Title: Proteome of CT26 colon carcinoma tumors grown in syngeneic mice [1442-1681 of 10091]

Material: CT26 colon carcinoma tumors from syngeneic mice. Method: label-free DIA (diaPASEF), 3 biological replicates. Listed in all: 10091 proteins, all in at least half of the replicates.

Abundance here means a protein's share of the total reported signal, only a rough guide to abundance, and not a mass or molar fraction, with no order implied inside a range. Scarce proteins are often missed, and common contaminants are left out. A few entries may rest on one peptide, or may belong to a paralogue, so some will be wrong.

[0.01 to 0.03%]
• Acaa1a
• Acadsb
• Acin1
• Acp2
• Adar
• Adrm1
• Ago2
• Ahsg
• Aif1
• Aimp1
• Aip
• Ak1
• Alox5ap
• Ank1
• Arpin
• Atp5mk
• Bag2
• Bag6
• Bcas2
• Bcat2
• Bin1
• Bop1
• Bzw2
• Ccdc47
• Cd81
• Cdk4
• Ckb
• Clpp
• Clptm1
• Cops2
• Cops3
• Cops4
• Cotl1
• Cox7b
• Cpox
• Csnk2a1
• Ctsc
• Dab2ip
• Dbi
• Dcps
• Ddx1
• Ddx19a
• Ddx27
• Ddx46
• Dhrs7b
• Dnajc11
• Dnajc8
• Dnph1
• Eea1
• Eef1e1
• Eif2s3x
• Eif3j2
• Ermp1
• F13a1
• Fam50a
• Fam98b
• Farsa
• Fut8
• Gbp7
• Gcat
• Glod4
• Glrx3
• Glul
• Gsdmd
• Gsr
• Hbb-b2
• Hccs
• Hpcal1
• Hspg2
• Idi1
• Ighg1
• Isg15
• Itga3
• Itgb5
• Lsm8
• Luc7l3
• Ly75
• Lypla1
• Man2b1
• Map3k5
• Map4
• Mecr
• Mndal
• Mrps34
• Mrps5
• Mrps6
• Mrps9
• Mvd
• Myh14
• Nae1
• Nampt
• Ndufa11
• Ndufb2
• Nedd4l
• Nes
• Nhp2
• Noc3l
• Ntmt1
• Nudcd1
• Pcmt1
• Pdhx
• Pes1
• Pex14
• Pgp
• Pigk
• Plod1
• Plxnb2
• Ppa2
• Ppp1r7
• Prkaa1
• Prkag1
• Prpf40a
• Psap
• Psmc5
• Psmd9
• Psme3
• Purb
• Rac2
• Rad21
• Rad23a
• Rae1
• Rala
• Rbm14
• Rfc2
• Rrp9
• Sae1
• Safb2
• Sarnp
• Sh3glb1
• Slc12a2
• Smarca4
• Smu1
• Smurf1
• Snrpc
• Snx1
• Snx12
• Snx15
• Snx3
• Snx6
• Srp54
• Stt3b
• Stx12
• Sun2
• Tbl2
• Tmem167a
• Tns1
• Triobp
• Troap
• Ttr
• Tubal3
• U2surp
• Ube2d3/Ube2d2
• Usp9x
• Vamp8
• Vbp1
• Xpo1
• Xrcc5
• Yipf5

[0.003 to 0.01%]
• Abcb11
• Acacb
• Arglu1
• Bclaf1
• Brpf1
• Ca5b
• Cd36
• Clca3a1
• Cnpy4
• Cr1l
• Csnk2b
• Csrp1
• Dpm3
• Dync1li1
• Eif4g2
• Galnt7
• Gbp3
• Gda
• Glrx5
• Gnb3
• Gprc5a
• Gpx8
• Grwd1
• H2az1/H2az2
• Hebp1
• Hexb
• Ifi35
• Imp4
• Jagn1
• Kank2
• Larp7
• Lnpk
• Map3k19
• Mmut
• Mob4
• Mrps22
• Mrps27
• Naxd
• Nip7
• Nt5dc3
• Nudt5
• Nup43
• Nup98
• Pabpn1
• Pals2
• Pfkp
• Pgm2
• Plaur
• Pnn
• Ppp1cb
• Ppp2r2a
• Pygm
• Rab5a
• Rbfox2
• Rfc4
• Sccpdh
• Sephs1
• Sh3gl1
• Slc7a5
• Slfn9
• Snrpb2
• Sqstm1
• Srp68
• Srp9
• Stxbp3
• Syne3
• Sypl1
• Tbca
• Tbl3
• Thoc2
• Tmx4
• Tnpo3
• Tomm22
• Tomm34
• Tra2a
• Tubb1
• Ubr4
• Ubxn1
• Uqcrq
• Vkorc1l1
• Xpnpep1
• Xpnpep3